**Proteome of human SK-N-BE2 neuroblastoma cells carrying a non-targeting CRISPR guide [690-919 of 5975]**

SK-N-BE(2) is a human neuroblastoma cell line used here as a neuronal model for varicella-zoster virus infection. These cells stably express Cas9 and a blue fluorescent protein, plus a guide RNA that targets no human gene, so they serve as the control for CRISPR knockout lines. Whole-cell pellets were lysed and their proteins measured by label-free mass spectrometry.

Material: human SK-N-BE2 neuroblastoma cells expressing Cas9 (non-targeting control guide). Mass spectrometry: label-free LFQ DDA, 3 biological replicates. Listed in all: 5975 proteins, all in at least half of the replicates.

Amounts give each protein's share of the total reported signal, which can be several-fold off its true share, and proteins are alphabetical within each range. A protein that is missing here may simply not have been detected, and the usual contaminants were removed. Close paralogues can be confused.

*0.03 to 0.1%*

| gene | accession | description |
| --- | --- | --- |
| CDK1 | P06493 | Cyclin-dependent kinase 1 |
| FXR1 | P51114 | RNA-binding protein FXR1 |
| PUM3 | Q15397 | Pumilio homolog 3 |
| SKA3 | Q8IX90 | Spindle and kinetochore-associated protein 3 |
| SNRPF | P62306 | Small nuclear ribonucleoprotein F |
| UHRF1 | Q96T88 | E3 ubiquitin-protein ligase UHRF1 |

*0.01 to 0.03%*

| symbol | accession | name |
| --- | --- | --- |
| ABCF1 | Q8NE71 | ATP-binding cassette sub-family F member 1 |
| ACAA2 | P42765 | 3-ketoacyl-CoA thiolase, mitochondrial |
| ACACA | Q13085 | Acetyl-CoA carboxylase 1 |
| ACAT2 | Q9BWD1 | Acetyl-CoA acetyltransferase, cytosolic |
| ACOT7 | O00154 | Cytosolic acyl coenzyme A thioester hydrolase |
| ACTL6A | O96019 | Actin-like protein 6A |
| ACTR1A | P61163 | Alpha-centractin |
| ACTR3 | P61158 | Actin-related protein 3 |
| ADK | P55263 | Adenosine kinase |
| ADSL | P30566 | Adenylosuccinate lyase |
| ADSS2 | P30520 | Adenylosuccinate synthetase isozyme 2 |
| AGPS | O00116 | Alkyldihydroxyacetonephosphate synthase, peroxisomal |
| AIMP1 | Q12904 | Aminoacyl tRNA synthase complex-interacting multifunctional protein 1 |
| AKR1A1 | P14550 | Aldo-keto reductase family 1 member A1 |
| ALDH9A1 | P49189 | 4-trimethylaminobutyraldehyde dehydrogenase |
| ANP32E | Q9BTT0 | Acidic leucine-rich nuclear phosphoprotein 32 family member E |
| AP2B1 | P63010 | AP-2 complex subunit beta |
| AQR | O60306 | RNA helicase aquarius |
| ARID1A | O14497 | AT-rich interactive domain-containing protein 1A |
| ARPC2 | O15144 | Actin-related protein 2/3 complex subunit 2 |
| ATAD3A | Q9NVI7 | ATPase family AAA domain-containing protein 3A |
| ATP5F1C | P36542 | ATP synthase F(1) complex subunit gamma, mitochondrial |
| ATP6V1A | P38606 | V-type proton ATPase catalytic subunit A |
| ATP6V1B2 | P21281 | V-type proton ATPase subunit B, brain isoform |
| ATXN2L | Q8WWM7 | Ataxin-2-like protein |
| BAZ1A | Q9NRL2 | Bromodomain adjacent to zinc finger domain protein 1A |
| BCAT1 | P54687 | Branched-chain-amino-acid aminotransferase, cytosolic |
| BOP1 | Q14137 | Ribosome biogenesis protein BOP1 |
| BTF3 | P20290 | Transcription factor BTF3 |
| BTF3L4 | Q96K17 | Transcription factor BTF3 homolog 4 |
| BZW1 | Q7L1Q6 | eIF5-mimic protein 2 |
| BZW2 | Q9Y6E2 | eIF5-mimic protein 1 |
| CALD1 | Q05682 | Caldesmon |
| CAPN2 | P17655 | Calpain-2 catalytic subunit |
| CAPNS1 | P04632 | Calpain small subunit 1 |
| CAPZA2 | P47755 | F-actin-capping protein subunit alpha-2 |
| CBR1 | P16152 | Carbonyl reductase [NADPH] 1 |
| CBX1 | P83916 | Chromobox protein homolog 1 |
| CCAR1 | Q8IX12 | Cell division cycle and apoptosis regulator protein 1 |
| CCDC47 | Q96A33 | PAT complex subunit CCDC47 |
| CDC42 | P60953 | Cell division control protein 42 homolog |
| CDC73 | Q6P1J9 | Parafibromin |
| CENPF | P49454 | Centromere protein F |
| CHAMP1 | Q96JM3 | Chromosome alignment-maintaining phosphoprotein 1 |
| CHCHD3 | Q9NX63 | MICOS complex subunit MIC19 |
| CHORDC1 | Q9UHD1 | Cysteine and histidine-rich domain-containing protein 1 |
| CLTA | P09496 | Clathrin light chain A |
| CORO1C | Q9ULV4 | Coronin-1C |
| COX5B | P10606 | Cytochrome c oxidase subunit 5B, mitochondrial |
| CPSF6 | Q16630 | Cleavage and polyadenylation specificity factor subunit 6 |
| CRMP1 | Q14194 | Dihydropyrimidinase-related protein 1 |
| CRYZ | Q08257 | Quinone oxidoreductase |
| CSNK2B | P67870 | Casein kinase II subunit beta |
| CTNND1 | O60716 | Catenin delta-1 |
| CTSB | P07858 | Cathepsin B |
| CTTN | Q14247 | Src substrate cortactin |
| CYB5R3 | P00387 | NADH-cytochrome b5 reductase 3 |
| DCTN1 | Q14203 | Dynactin subunit 1 |
| DCTN2 | Q13561 | Dynactin subunit 2 |
| DDC | P20711 | Aromatic-L-amino-acid decarboxylase |
| DDX19A | Q9NUU7 | ATP-dependent RNA helicase DDX19A |
| DLAT | P10515 | Dihydrolipoyllysine-residue acetyltransferase component of pyruvate dehydrogenase complex, mitochondrial |
| DNAJA2 | O60884 | DnaJ homolog subfamily A member 2 |
| DNM2 | P50570 | Dynamin-2 |
| DPY30 | Q9C005 | Protein dpy-30 homolog |
| DTYMK | P23919 | Thymidylate kinase |
| EBNA1BP2 | Q99848 | Probable rRNA-processing protein EBP2 |
| ECPAS | Q5VYK3 | Proteasome adapter and scaffold protein ECM29 |
| EIF1/EIF1B | P41567 | Eukaryotic translation initiation factor 1 |
| EIF2A | Q9BY44 | Eukaryotic translation initiation factor 2A |
| EIF3G | O75821 | Eukaryotic translation initiation factor 3 subunit G |
| EIF3H | O15372 | Eukaryotic translation initiation factor 3 subunit H |
| ELAVL4 | P26378 | ELAV-like protein 4 |
| ELOB | Q15370 | Elongin-B |
| EXOC3 | O60645 | Exocyst complex component 3 |
| EZR | P15311 | Ezrin |
| FARSA | Q9Y285 | Phenylalanine--tRNA ligase alpha subunit |
| FAU | P62861 | Ubiquitin-like FUBI-ribosomal protein eS30 fusion protein |
| FHL1 | Q5JXI8 | Four and a half LIM domains protein 1 |
| FKBP3 | Q00688 | Peptidyl-prolyl cis-trans isomerase FKBP3 |
| FKBP5 | Q13451 | Peptidyl-prolyl cis-trans isomerase FKBP5 |
| FTSJ3 | Q8IY81 | pre-rRNA 2'-O-ribose RNA methyltransferase FTSJ3 |
| FUBP3 | Q96I24 | Far upstream element-binding protein 3 |
| GAP43 | P17677 | Neuromodulin |
| GDI1 | P31150 | Rab GDP dissociation inhibitor alpha |
| GLOD4 | F6TLX2 |  |
| GNAS | Q5JWF2 | Guanine nucleotide-binding protein G(s) subunit alpha isoforms XLas |
| GRPEL1 | Q9HAV7 | GrpE protein homolog 1, mitochondrial |
| GSR | P00390 | Glutathione reductase, mitochondrial |
| GSTO1 | P78417 | Glutathione S-transferase omega-1 |
| H0YHG0 | H0YHG0 | DnaJ homolog subfamily C member 14 |
| H1-10 | Q92522 | Histone H1.10 |
| HADH | Q16836 | Hydroxyacyl-coenzyme A dehydrogenase, mitochondrial |
| HARS1 | P12081 | Histidine--tRNA ligase, cytoplasmic |
| HMGA1 | P17096 | High mobility group protein HMG-I/HMG-Y |
| IFI16 | Q16666 | Gamma-interferon-inducible protein 16 |
| IMPDH1 | P20839 | Inosine-5'-monophosphate dehydrogenase 1 |
| IRF2BP2 | Q7Z5L9 | Interferon regulatory factor 2-binding protein 2 |
| JUP | P14923 | Junction plakoglobin |
| KDM1A | O60341 | Lysine-specific histone demethylase 1A |
| KLC1 | G3V3H3 | Kinesin light chain |
| LAMB1 | P07942 | Laminin subunit beta-1 |
| LAMC1 | P11047 | Laminin subunit gamma-1 |
| LBR | Q14739 | Delta(14)-sterol reductase LBR |
| LETM1 | O95202 | Mitochondrial proton/calcium exchanger protein |
| LIG3 | P49916 | DNA ligase 3 |
| LRRC47 | Q8N1G4 | Leucine-rich repeat-containing protein 47 |
| LTA4H | P09960 | Leukotriene A-4 hydrolase |
| LUC7L2 | A0A0A6YYJ8 | Luc7-like protein |
| MACF1 | Q9UPN3 | Microtubule-actin cross-linking factor 1, isoforms 1/2/3/4/5 |
| MARCKSL1 | P49006 | MARCKS-related protein |
| MAT2B | Q9NZL9 | Methionine adenosyltransferase 2 subunit beta |
| MDC1 | Q14676 | Mediator of DNA damage checkpoint protein 1 |
| MDN1 | Q9NU22 | Midasin |
| METAP2 | P50579 | Methionine aminopeptidase 2 |
| MRTO4 | Q9UKD2 | mRNA turnover protein 4 homolog |
| MSH2 | P43246 | DNA mismatch repair protein Msh2 |
| MSH6 | P52701 | DNA mismatch repair protein Msh6 |
| MTAP | Q13126 | S-methyl-5'-thioadenosine phosphorylase |
| MTCH2 | Q9Y6C9 | Mitochondrial carrier homolog 2 |
| MTDH | Q86UE4 | Protein LYRIC |
| MYL12A/MYL12B/MYL9 | P19105 | Myosin regulatory light chain 12A |
| NAP1L4 | Q99733 | Nucleosome assembly protein 1-like 4 |
| NCAPD2 | Q15021 | Condensin complex subunit 1 |
| NOMO2/NOMO3 | Q5JPE7 | BOS complex subunit NOMO2 |
| NUDT5 | Q9UKK9 | ADP-sugar pyrophosphatase |
| NUP153 | P49790 | Nuclear pore complex protein Nup153 |
| NUP155 | O75694 | Nuclear pore complex protein Nup155 |
| NUP205 | Q92621 | Nuclear pore complex protein Nup205 |
| NUP214 | P35658 | Nuclear pore complex protein Nup214 |
| NUP50 | Q9UKX7 | Nuclear pore complex protein Nup50 |
| NUTF2 | P61970 | Nuclear transport factor 2 |
| OTUB1 | Q96FW1 | Ubiquitin thioesterase OTUB1 |
| PAFAH1B2 | P68402 | Platelet-activating factor acetylhydrolase IB subunit alpha2 |
| PCMT1 | P22061 | Protein-L-isoaspartate(D-aspartate) O-methyltransferase |
| PDCD6IP | Q8WUM4 | Programmed cell death 6-interacting protein |
| PES1 | O00541 | Pescadillo homolog |
| PFDN2 | Q9UHV9 | Prefoldin subunit 2 |
| PFKM | P08237 | ATP-dependent 6-phosphofructokinase, muscle type |
| PFN2 | C9J0J7 | Profilin |
| PITPNB | P48739 | Phosphatidylinositol transfer protein beta isoform |
| PLD3 | Q8IV08 | 5'-3' exonuclease PLD3 |
| PLS3 | P13797 | Plastin-3 |
| PNP | P00491 | Purine nucleoside phosphorylase |
| PNPT1 | Q8TCS8 | Polyribonucleotide nucleotidyltransferase 1, mitochondrial |
| POLA1 | P09884 | DNA polymerase alpha catalytic subunit |
| POLR2A | P24928 | DNA-directed RNA polymerase II subunit RPB1 |
| POLR2B | P30876 | DNA-directed RNA polymerase II subunit RPB2 |
| POP1 | Q99575 | Ribonucleases P/MRP protein subunit POP1 |
| PPP1CA | P62136 | Serine/threonine-protein phosphatase PP1-alpha catalytic subunit |
| PREP | P48147 | Prolyl endopeptidase |
| PRMT5 | O14744 | Protein arginine N-methyltransferase 5 |
| PRPF40A | O75400 | Pre-mRNA-processing factor 40 homolog A |
| PRPF6 | O94906 | Pre-mRNA-processing factor 6 |
| PSMB2 | P49721 | Proteasome subunit beta type-2 |
| PSMB3 | P49720 | Proteasome subunit beta type-3 |
| PSMB6 | P28072 | Proteasome subunit beta type-6 |
| PSMD12 | O00232 | 26S proteasome non-ATPase regulatory subunit 12 |
| PSMD13 | Q9UNM6 | 26S proteasome non-ATPase regulatory subunit 13 |
| PSMD4 | P55036 | 26S proteasome non-ATPase regulatory subunit 4 |
| PSME3 | P61289 | Proteasome activator complex subunit 3 |
| PTK7 | Q13308 | Inactive tyrosine-protein kinase 7 |
| PTMS | P20962 | Parathymosin |
| PYCR1 | P32322 | Pyrroline-5-carboxylate reductase 1, mitochondrial |
| PYGB | P11216 | Glycogen phosphorylase, brain form |
| QARS1 | P47897 | Glutamine--tRNA ligase |
| RAD50 | Q92878 | DNA repair protein RAD50 |
| RBBP7 | Q16576 | Histone-binding protein RBBP7 |
| RBM8A | Q9Y5S9 | RNA-binding protein 8A |
| RCN1 | Q15293 | Reticulocalbin-1 |
| RCN2 | Q14257 | Reticulocalbin-2 |
| RHOA | P61586 | Transforming protein RhoA |
| RIF1 | Q5UIP0 | Telomere-associated protein RIF1 |
| RNH1 | P13489 | Ribonuclease inhibitor |
| RPA1 | P27694 | Replication protein A 70 kDa DNA-binding subunit |
| RPL37A | P61513 | Large ribosomal subunit protein eL43 |
| RPL38 | P63173 | Large ribosomal subunit protein eL38 |
| RPS28 | P62857 | Small ribosomal subunit protein eS28 |
| RPS29 | P62273 | Small ribosomal subunit protein uS14 |
| RRBP1 | Q9P2E9 | Ribosome-binding protein 1 |
| RTRAF | Q9Y224 | RNA transcription, translation and transport factor protein |
| SAE1 | Q9UBE0 | SUMO-activating enzyme subunit 1 |
| SAFB | Q15424 | Scaffold attachment factor B1 |
| SARS1 | P49591 | Serine--tRNA ligase, cytoplasmic |
| SART3 | Q15020 | Spliceosome associated factor 3, U4/U6 recycling protein |
| SEC31A | O94979 | Protein transport protein Sec31A |
| SEC63 | Q9UGP8 | Translocation protein SEC63 homolog |
| SKP1 | P63208 | S-phase kinase-associated protein 1 |
| SLC25A3 | F8VVM2 | Solute carrier family 25 member 3 |
| SLC25A5 | P05141 | ADP/ATP translocase 2 |
| SLC3A2 | P08195 | Amino acid transporter heavy chain SLC3A2 |
| SNW1 | Q13573 | SNW domain-containing protein 1 |
| SORD | Q00796 | Sorbitol dehydrogenase |
| SRP68 | Q9UHB9 | Signal recognition particle subunit SRP68 |
| SSBP1 | Q04837 | Single-stranded DNA-binding protein, mitochondrial |
| STOML2 | Q9UJZ1 | Stomatin-like protein 2, mitochondrial |
| SUCLA2 | Q9P2R7 | Succinate--CoA ligase [ADP-forming] subunit beta, mitochondrial |
| SUGT1 | Q9Y2Z0 | Protein SGT1 homolog |
| SUMO2 | P61956 | Small ubiquitin-related modifier 2 |
| SUPT5H | O00267 | Transcription elongation factor SPT5 |
| SYNPO2 | H0Y9Y3 | Synaptopodin 2 |
| TCAF1 | Q9Y4C2 | TRPM8 channel-associated factor 1 |
| TOMM22 | Q9NS69 | Mitochondrial import receptor subunit TOM22 homolog |
| TOMM70 | O94826 | Mitochondrial import receptor subunit TOM70 |
| TP53I3 | Q53FA7 | Quinone oxidoreductase PIG3 |
| TPD52L2 | O43399 | Tumor protein D54 |
| TPM1 | H7BYY1 | Tropomyosin 1 |
| TRIO | O75962 | Triple functional domain protein |
| TTLL12 | Q14166 | Tubulin--tyrosine ligase-like protein 12 |
| U2SURP | O15042 | U2 snRNP-associated SURP motif-containing protein |
| UBE2L3/UBE2L5 | P68036 | Ubiquitin-conjugating enzyme E2 L3 |
| UBTF | P17480 | Nucleolar transcription factor 1 |
| UGGT1 | Q9NYU2 | UDP-glucose:glycoprotein glucosyltransferase 1 |
| UQCRC2 | P22695 | Cytochrome b-c1 complex subunit 2, mitochondrial |
| USP14 | P54578 | Ubiquitin carboxyl-terminal hydrolase 14 |
| WARS1 | P23381 | Tryptophan--tRNA ligase, cytoplasmic |
| WDR12 | Q9GZL7 | Ribosome biogenesis protein WDR12 |
| WDR43 | Q15061 | WD repeat-containing protein 43 |
| XPO5 | Q9HAV4 | Exportin-5 |
| YLPM1 | P49750 | YLP motif-containing protein 1 |
| YTHDF2 | Q9Y5A9 | YTH domain-containing family protein 2 |
| ZFR | Q96KR1 | Zinc finger RNA-binding protein |
| ZNF512 | Q96ME7 | Zinc finger protein 512 |
| ZYX | Q15942 | Zyxin |